# FAM171A2, Protein FAM171A2, Homo sapiens [A8MVW0]

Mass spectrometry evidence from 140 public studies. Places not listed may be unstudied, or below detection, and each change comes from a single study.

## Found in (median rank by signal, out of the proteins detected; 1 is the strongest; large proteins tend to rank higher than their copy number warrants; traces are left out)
medulloblastoma  no. 1500 of 8200 (1 study)
medulloblastoma tumor  no. 1500 of 8300 (1 study)
iPSC-derived podocytes  no. 1100 of 3400 (1 study)
perirhinal cortex  no. 1400 of 4900 (1 study)
iPSC-derived retinal pigment epithelium  no. 1800 of 7600 (1 study)
prefrontal cortex  no. 2000 of 8500 (1 study)
entorhinal cortex  no. 1500 of 4800 (1 study)
motor cortex  no. 1400 of 3000 (1 study)
hippocampus  no. 1700 of 4700 (2 studies, 1600 to 1800)
occipital cortex  no. 1600 of 3800 (1 study)
CA1 region of hippocampus  no. 1900 of 5300 (1 study)
parietal cortex  no. 1600 of 3700 (1 study)
pluripotent stem cell-derived neurons  no. 1700 of 4100 (1 study)
germinal vesicle oocytes  no. 2200 of 6000 (1 study)
iPSC-derived neural cells  no. 2600 of 8300 (1 study)
CHP-212 cells  no. 1300 of 1900 (1 study)
iPSC-derived cortical neurons  no. 2200 of 5500 (2 studies, 610 to 3800)
cortical organoids  no. 2100 of 4900 (3 studies, 1100 to 2300)
D283 Med cells  no. 3100 of 9600 (1 study)
iPSC-derived neurons  no. 2600 of 6900 (5 studies, 1800 to 4500)
frontal lobe  no. 1700 of 2900 (1 study)
iPSC-derived midbrain dopaminergic neurons  no. 2700 of 6800 (2 studies, 1500 to 3900)
2-cell embryo  no. 2600 of 6100 (1 study)
temporal cortex  no. 2300 of 4800 (2 studies, 1600 to 3000)
white matter  no. 2900 of 6900 (1 study)
frontal cortex  no. 2300 of 4100 (3 studies, 1900 to 3400)
iPSC-derived dopaminergic neurons  no. 3300 of 8800 (1 study)
blastocyst  no. 2700 of 5800 (1 study)
premotor cortex  no. 2200 of 3700 (1 study)
middle temporal gyrus  no. 2100 of 3200 (1 study)
brain  no. 2500 of 4700 (3 studies, 2500 to 4300)
cerebral cortex  no. 2800 of 5500 (4 studies, 2300 to 3300)
cerebral organoids  no. 3100 of 6800 (5 studies, 1900 to 3400)
induced neurons  no. 3100 of 6700 (4 studies, 1600 to 4200)
telencephalic organoids  no. 3000 of 5900 (1 study)
brain organoids (Homo sapiens with Oropouche virus)  no. 2900 of 5200 (1 study)
cardiac endothelial cells  no. 3800 of 8400 (1 study)
lentoid bodies  no. 4000 of 8700 (1 study)
liver endothelial cells  no. 4000 of 8400 (1 study)
brain endothelial cells  no. 4100 of 8500 (1 study)
COR-L24 cells  no. 4100 of 8500 (1 study)
hippocampal graft (Homo sapiens with Mus musculus)  no. 3900 of 7600 (1 study)
blood outgrowth endothelial cells  no. 4100 of 8300 (1 study)
HEK293 cells  no. 4300 of 8800 (4 studies, 2400 to 5100)
kidney endothelial cells  no. 4300 of 8500 (1 study)
neural stem cells  no. 4300 of 8400 (2 studies)
iPSC-derived neuronal cells  no. 4100 of 7600 (1 study)
PC-3 cells  no. 4300 of 7900 (2 studies, 4200 to 4300)
lung endothelial cells  no. 4400 of 8500 (1 study)
hESC-derived organoids  no. 4100 of 7200 (1 study)
embryoid bodies  no. 4200 of 7200 (1 study)
HUVEC  no. 4600 of 8900 (2 studies, 3200 to 6100)
aortic endothelial cells  no. 4600 of 8600 (1 study)
HEK293T cells  no. 5000 of 9600 (3 studies, 3500 to 6100)
MAST109 cells  no. 5000 of 8700 (1 study)
Flp-In T-REx 293 cells  no. 4900 of 8300 (1 study)
Ewing sarcoma cells  no. 4600 of 7300 (1 study)
exocrine pancreas  no. 4600 of 6700 (1 study)
U2OS cells  no. 5100 of 8100 (2 studies)
retinal pigment epithelium  no. 4900 of 7100 (1 study)
HCT116 cells  no. 5000 of 7400 (1 study)
BT-549 cells  no. 5200 of 7500 (1 study)
iPSC-derived cardiomyocytes  no. 6300 of 11000 (1 study)
Mast97 cells  no. 5800 of 8700 (1 study)
SH-SY5Y cells  no. 6000 of 9400 (5 studies, 4600 to 6400)
NCI-H660 cells  no. 6100 of 9500 (1 study)
KCNR cells  no. 6100 of 8700 (1 study)
induced pluripotent stem cells  no. 6600 of 9600 (1 study)

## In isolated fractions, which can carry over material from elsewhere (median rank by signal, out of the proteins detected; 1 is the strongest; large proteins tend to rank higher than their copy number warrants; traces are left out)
hippocampus, RIPA buffer extract  no. 180 of 4200 (1 study)
iPSC-derived motor neurons, synaptosomes  no. 210 of 3300 (1 study)
REH cells, cell surface  no. 200 of 2300 (1 study)
T128 cells, cell surface  no. 290 of 2800 (1 study)
angular gyrus, sarkosyl-insoluble fraction  no. 680 of 7500 (1 study)
B-ALL cell lines, cell surface  no. 220 of 750 (1 study)
HEK293T cells, extracellular vesicles  no. 520 of 3400 (2 studies, 510 to 530)
TOM-1 cells, cell surface  no. 430 of 2300 (1 study)
SUP-B15 cells, cell surface  no. 450 of 2300 (1 study)
iPSC-derived astrocytes, extracellular vesicles  no. 720 of 3600 (1 study)
KOPN-8 cells, cell surface  no. 600 of 2100 (1 study)
RS4;11 cells, cell surface  no. 690 of 2600 (1 study)
iPSC-derived astrocytes, extracellular vesicles (Homo sapiens with JC polyomavirus)  no. 820 of 3600 (1 study)
LAPC-4 cells, extracellular vesicles  no. 1100 of 5600 (1 study)
neuroblastoma xenograft, plasma membrane  no. 1200 of 4400 (1 study)
A549 cells, early endosomes (Homo sapiens with Influenza A virus)  no. 2200 of 7400 (1 study)

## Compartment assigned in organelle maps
plasma membrane  U2OS cells, HEK293 cells, iNeurons

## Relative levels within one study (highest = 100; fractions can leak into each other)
autonomic ganglia cancer cell lines 100, bone cancer cell lines 47, soft tissue cancer cell lines 29, ovary cancer cell lines 28, down to kidney cancer cell lines 12
HCC1187 cells 100, BT-549 cells 53, LCC2 cells 28, HCC1569 cells 28, down to SK-BR-3 cells 18
BT-549 cells 100, SUM185PE cells 72, HCC1599 cells 62, HCC2157 cells 53, down to MDA-MB-468 cells 36
REH cells cell surface 100, TOM-1 cells cell surface 41, SUP-B15 cells cell surface 24, KOPN-8 cells cell surface 18, down to EBV B lymphoblastoid cells cell surface 1
697 cells 100, MOLT-14 cells 99, CCRF-HSB-2 cells 98, REH cells 86, down to MN-60 cells 18
COR-L24 cells 100, KYSE-270 cells 9

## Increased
development group (neonates and infants) vs children and adults [brain microvessels isolated from post-mortem human cortex]: 5.2-fold (n=10)
cortical organoids (IDMA medium) vs undifferentiated iPSCs [10-week cortical organoids differentiated from human induced pluripotent stem cells vs human induced pluripotent stem cells (UCLiOO017-A-1 line)]: 110-fold (n=3)
cortical organoids (BrainPhys medium) vs undifferentiated iPSCs [10-week cortical organoids differentiated from human induced pluripotent stem cells vs human induced pluripotent stem cells (UCLiOO017-A-1 line)]: 24-fold (n=3)
14 days of differentiation (PBS) vs undifferentiated [human neural stem cells differentiated in culture for 14 days vs human neural stem cells in culture]: 2.3-fold (n=3)
embryoid bodies vs iPSCs [embryoid bodies differentiated from human hi12 iPSCs vs human hi12 induced pluripotent stem cells]: 2.3-fold (n=3)
gefitinib-resistant HCC827/GR vs parental HCC827 [human HCC827 lung adenocarcinoma cells]: quantified only in GR resistant (n=3)
chronic heat stress 39 °C for 4 days vs 37 °C, wild type [human HEK293T cells]: 1.7-fold (n=3)
TSPAN2 overexpression vs CD63 overexpression [extracellular vesicles from human HEK-293T cells]: 1.7-fold (n=3)
LYSET knockout vs wild type [lysosomes purified from human HEK293T cells]: 4.5-fold (n=3)
Ngn2-induced neurons (18 days) vs hiPSCs [human hiPSC-derived Ngn2-induced neurons vs human hiPSCs]: 34-fold (n=2)
day 1 vs day 0 of neuronal differentiation [H9 human embryonic stem cells differentiating into induced neurons by NGN2 induction]: 2-fold (n=2)
day 2 vs day 0 of neuronal differentiation [H9 human embryonic stem cells differentiating into induced neurons by NGN2 induction]: 2.9-fold (n=2)
day 4 vs day 0 of neuronal differentiation [H9 human embryonic stem cells differentiating into induced neurons by NGN2 induction]: 3.4-fold (n=2)
day 6 vs day 0 of neuronal differentiation [H9 human embryonic stem cells differentiating into induced neurons by NGN2 induction]: 4.2-fold (n=2); this study has 3 more such comparisons
day 15 vs day 9 of differentiation [human iPSC-derived NGN2-induced glial-free excitatory neurons (igNeurons) differentiated from iPSCs]: 1.7-fold (n=3)
day 7 of neuronal induction vs undifferentiated iPSCs [human iPSC-derived cells carrying doxycycline-inducible NGN2, cultured feeder-free]: 4.5-fold (n=3)
day 14 of neuronal induction vs undifferentiated iPSCs [human iPSC-derived cells carrying doxycycline-inducible NGN2, cultured feeder-free]: 7-fold (n=3)
day 3 of neuronal differentiation vs undifferentiated iPSCs [human KOLF2.1J iPSCs differentiated into neurons in culture]: 2-fold (n=5)
day 7 of neuronal differentiation vs undifferentiated iPSCs [human KOLF2.1J iPSCs differentiated into neurons in culture]: 3.4-fold (n=5)
day 10 of neuronal differentiation vs undifferentiated iPSCs [human KOLF2.1J iPSCs differentiated into neurons in culture]: 4.9-fold (n=5)
day 14 of neuronal differentiation vs undifferentiated iPSCs [human KOLF2.1J iPSCs differentiated into neurons in culture]: 7-fold (n=5); this study has 2 more such comparisons
day 7 of differentiation vs day 0 iPSCs [human Ff-I01 iPSCs differentiated into hepatocyte-like cells in 2D culture]: 1.9-fold (n=3)
day 9 of differentiation vs day 0 iPSCs [human Ff-I01 iPSCs differentiated into hepatocyte-like cells in 2D culture]: 2.5-fold (n=3)
day 11 of differentiation vs day 0 iPSCs [human Ff-I01 iPSCs differentiated into hepatocyte-like cells in 2D culture]: 1.8-fold (n=3)
day 15 of differentiation vs day 0, wild type [human LUHMES cells differentiated towards neurons in culture]: 4.9-fold (n=3)
large cell neuroendocrine carcinoma vs adenocarcinoma [early-stage non-small cell lung cancer tumours]: 1.4-fold (n=10)
day 10 vs day 1 of differentiation, with IGF1 [primary human myotubes differentiated in culture from skeletal muscle myoblasts in serum-free medium]: 2.4-fold (n=4)
differentiated vs undifferentiated, wild type [human SH-SY5Y neuroblastoma cells]: 1.8-fold (n=3)
MPP8 knockout vs non-targeting control [human SK-N-BE2 neuroblastoma cells expressing Cas9]: quantified only in MPP8 knockout (n=3)

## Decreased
22Rv1 prostate cancer cells vs benign RWPE-1 cells, both in MEM [human 22Rv1 prostate cancer cells vs human RWPE-1 benign prostate epithelial cells]: quantified only in RWPE-1 MEM (n=3)
adrenocortical tumour vs normal adrenal tissue [adrenal gland tissue from children]: 1.7-fold (n=32)
Toxoplasma gondii infection vs uninfected [cultured human cells]: 1.6-fold (n=6)
covalent PIN1 inhibitor CL41 vs DMSO [cultured human cells]: 1.4-fold (n=2)
embryoid body differentiation vs undifferentiated stem cells [embryoid bodies differentiated from human HS980 embryonic stem cells vs human HS980 embryonic stem cells]: 1.6-fold (n=3)
auxin-induced UPF1 depletion (24 h) vs DMSO [human HCT116 cells with auxin-inducible degron-tagged UPF1]: 1.7-fold (n=4)
doxycycline-induced SPG7 E409Q vs uninduced (DMSO) [human HEK cells with inducible His-tagged SPG7]: 1.6-fold (n=5)
DMAC1 knockout vs wild type [human HEK293T cells]: 1.9-fold (n=3)
NDUFB10 knockout vs wild type [human HEK293T cells]: 2.2-fold (n=3)
NDUFS2 knockout vs wild type [human HEK293T cells]: 1.5-fold (n=3)
MG132 vs DMSO in cysteine-free medium [human HEK293T cells]: 1.6-fold (n=4)
PHD2 and GSTP1 double knockout vs control [human HT29 colorectal cancer cells]: 1.6-fold (n=3)
10 µM DUBTAC A1 (48 h) vs DMSO [human Huh7 cells]: 2.1-fold (n=3)
ATG12 knockout vs wild type [day-12 induced neurons derived from human H9 embryonic stem cells]: 1.4-fold (n=3)
ATG12 knockout vs wild type [human H9 embryonic stem cell-derived induced neurons at day 20 of differentiation]: 1.3-fold (n=4)
JC polyomavirus infection (day 21) vs mock infection [small extracellular vesicles from the supernatant of human iPSC-derived astrocytes]: 1.5-fold (n=4)
JC polyomavirus infection (day 28) vs mock infection [small extracellular vesicles from the supernatant of human iPSC-derived astrocytes]: 1.8-fold (n=4)
TNFα and IL-1β stimulation (14 days) vs unstimulated [small extracellular vesicles from the supernatant of human iPSC-derived astrocytes]: 2.8-fold (n=5)
day 17 of differentiation vs day 0 [human induced pluripotent stem cells differentiated into keratinocytes in culture]: 1.9-fold (n=5)
HSV-1 (MOI 0.1, 5 days) vs mock infection [human iPSC-derived (KOLF2.1J) neurons differentiated for 21 days]: 1.6-fold (n=3)
HSV-1 (MOI 1, 5 days) vs mock infection [human iPSC-derived (KOLF2.1J) neurons differentiated for 21 days]: 1.8-fold (n=3)
day 21 of differentiation vs day 0 iPSCs [human Ff-I01 iPSCs differentiated into hepatocyte-like cells in 2D culture]: 1.9-fold (n=3)
LNCaP prostate cancer cells vs benign RWPE-1 cells, both in MEM [human LNCaP prostate cancer cells vs human RWPE-1 benign prostate epithelial cells]: quantified only in RWPE-1 MEM (n=3)
IGF1 supplementation vs none, day 8 of differentiation [primary human myotubes differentiated in culture from skeletal muscle myoblasts in serum-free medium]: 1.6-fold (n=4)
IGF1 supplementation vs none, day 9 of differentiation [primary human myotubes differentiated in culture from skeletal muscle myoblasts in serum-free medium]: 2.2-fold (n=4)
PC3 prostate cancer cells vs benign RWPE-1 cells, both in MEM [human PC3 prostate cancer cells vs human RWPE-1 benign prostate epithelial cells]: 2.3-fold (n=3)
48 h after enzymatic dissociation vs undissociated monolayer [human induced pluripotent stem cell-derived retinal pigment epithelium monolayers]: 1.4-fold (n=3)
10 µM TBBPA vs DMSO (8 days) [in vitro differentiated human SGBS adipocytes]: 3.4-fold (n=4)
10 µM TCBPA vs DMSO (8 days) [in vitro differentiated human SGBS adipocytes]: 2.2-fold (n=4)
semantic dementia vs non-demented controls [laser-microdissected grey matter of temporal cortex from human post-mortem brain]: 1.7-fold (n=22)

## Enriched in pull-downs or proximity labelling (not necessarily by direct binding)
wild-type KRAS PhastID pull-down vs no-bait control [PhastID proximity-labeling streptavidin pull-downs from human A549 cells]: 11-fold (n=3)
KRAS G12C PhastID pull-down vs no-bait control [PhastID proximity-labeling streptavidin pull-downs from human A549 cells]: 14-fold (n=3)
KRAS G12D PhastID pull-down vs no-bait control [PhastID proximity-labeling streptavidin pull-downs from human A549 cells]: 4.8-fold (n=3)
anti-PD-L1 proximity biotinylation pull-down vs IgG1 isotype control [streptavidin pull-downs of surface proximity-biotinylated proteins from human BLM melanoma cells]: 3.4-fold (n=3)
PPAT antibody vs IgG control [PPAT co-immunoprecipitations from human MTHFD1 K56R cells vs IgG co-immunoprecipitations from human MTHFD1 K56R cells]: quantified only in PPAT IP, NUDT5 WT (n=3)
PIH1D1 BioID vs EGFP BioID, with FBS [streptavidin pull-downs of BioID-labelled proteins from human Flp-In T-REx 293 cells]: quantified only in PIH1D1 FBS (n=3)
EPHB6-BirA*-FLAG pull-down vs YFP-BirA*-FLAG control [streptavidin pull-downs from human Flp-In T-REx HEK293 cells expressing BirA* fusion proteins, treated with tetracycline and biotin]: quantified only in EPHB6 bait (n=3)
LYN-miniTurbo pull-down vs GFP-miniTurbo, both DMSO [streptavidin pull-downs of miniTurbo proximity labelling in human Flp-In T-REx 293 cells]: 8.7-fold (n=3)
TurboID-TMEM192 vs cytosolic TurboID-NES, both after starvation and replenishment [streptavidin pull-downs of biotinylated proteins from human Flp-In T-REx 293 cells expressing TurboID fusions]: 4.3-fold (n=3)
GFP-TRIB3 N-terminal deletion pull-down vs GFP alone [anti-GFP pull-downs from human HEK293T cells transiently expressing GFP-fusion proteins]: quantified only in TRIB3 dN (n=3)
biotinylated glycoproteins vs non-biotinylated background, parental cells [cell surface of human 293T cells]: 230-fold (n=4)
biotinylated glycoproteins vs non-biotinylated background, TECPR2 mutant cells [cell surface of human 293T cells]: 300-fold (n=4)
miniTurbo-CSNK1G1 (30 min biotin) vs miniTurbo-V5 alone (60 min biotin) [streptavidin pull-downs from human HEK293T cells]: quantified only in CK1γ1 bait (n=3)
miniTurbo-CSNK1G3 (30 min biotin) vs miniTurbo-V5 alone (60 min biotin) [streptavidin pull-downs from human HEK293T cells]: quantified only in CK1γ3 bait (n=3)
PSMA4-BirA* pull-down vs BirA* alone [streptavidin pull-downs from human HEK293T (Flp-In T-REx 293) cells with tetracycline-induced expression of the biotin ligase BirA*, grown with biotin]: 5.1-fold (n=4)
PSMC2-BirA* pull-down vs BirA* alone [streptavidin pull-downs from human HEK293T (Flp-In T-REx 293) cells with tetracycline-induced expression of the biotin ligase BirA*, grown with biotin]: 24-fold (n=4)
with hydroxylamine vs without hydroxylamine [acyl-biotin exchange pull-downs from human HEK293T cells]: quantified only in with hydroxylamine (n=2)
EPHA2-BirA*-FLAG BioID vs YFP-BirA*-FLAG control [streptavidin pull-downs from human HEK293 T-REx cells expressing BirA*-FLAG fusions, induced with tetracycline and treated with biotin]: quantified only in EPHA2 BioID (n=3)
endocytosed biotinylated capture vs control capture, hypoxia [streptavidin pull-downs from patient-derived glioblastoma culture U3047MG]: 3.6-fold (n=3)
surface-biotinylated capture vs control capture, hypoxia [streptavidin pull-downs from patient-derived glioblastoma culture U3017MG]: 17-fold (n=3)
endocytosed biotinylated capture vs control capture, hypoxia [streptavidin pull-downs from patient-derived glioblastoma culture U3017MG]: 17-fold (n=3)

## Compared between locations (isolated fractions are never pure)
neurites vs somata, wild-type ZNF804A [Homo sapiens iPSC-derived cortical neurons]: 1.8-fold higher (n=5)
100,000 g pellet vs 10,000 g pellet [extracellular vesicles from conditioned medium of human Jurkat cells]: 4.8-fold higher (n=3)
nucleus vs cytosol [human neural stem cells]: 1.8-fold higher (n=4)
RS4;11 B-ALL cells vs EBV B lymphoblastoid cells [Homo sapiens cell surface]: 7.7-fold higher (n=3)

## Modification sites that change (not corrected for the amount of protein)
S422 phosphorylation (A8MVW0): copanlisib (24 h) vs vehicle control (24 h) [human pancreatic ductal adenocarcinoma cells]: 2.2-fold lower (n=3)
S446 phosphorylation (A8MVW0): 10% serum (10 min) vs untreated [human MIA PaCa-2 cells]: 2.6-fold lower (n=4)
S446 phosphorylation (A8MVW0): 10% serum (10 min) vs untreated [human ML-1 cells]: 3.8-fold lower (n=4)
S446 phosphorylation (A8MVW0): 4 days vs 0 min of differentiation [human pluripotent stem cells differentiating into cerebral organoids]: 1.3-fold higher (n=4)
S446 phosphorylation (A8MVW0): 8 days vs 0 min of differentiation [human pluripotent stem cells differentiating into cerebral organoids]: 1.8-fold higher (n=4)
S669 phosphorylation (A8MVW0): 10% serum (10 min) vs untreated [human cardiac myocytes (HCM) in culture]: 2.1-fold higher (n=4)
S781 phosphorylation (A8MVW0): 8 days vs 0 min of differentiation [human pluripotent stem cells differentiating into cerebral organoids]: 1.8-fold higher (n=4)
S789 phosphorylation (A8MVW0): 10% serum (10 min) vs untreated [human ML-1 cells]: 18-fold lower (n=4)
S789 phosphorylation (A8MVW0): DYRK1A(WT)-SFB overexpression vs parental [human RPE-1 retinal pigment epithelial cells]: 1.5-fold lower (n=4)
S789 phosphorylation (A8MVW0): 2 µM rosiglitazone vs solvent control [differentiated human SGBS adipocytes at day 12]: 4.9-fold higher (n=4)
S789 phosphorylation (A8MVW0): 4 days vs 0 min of differentiation [human pluripotent stem cells differentiating into cerebral organoids]: 1.8-fold higher (n=4)
S789 phosphorylation (A8MVW0): 8 days vs 0 min of differentiation [human pluripotent stem cells differentiating into cerebral organoids]: 1.7-fold higher (n=4)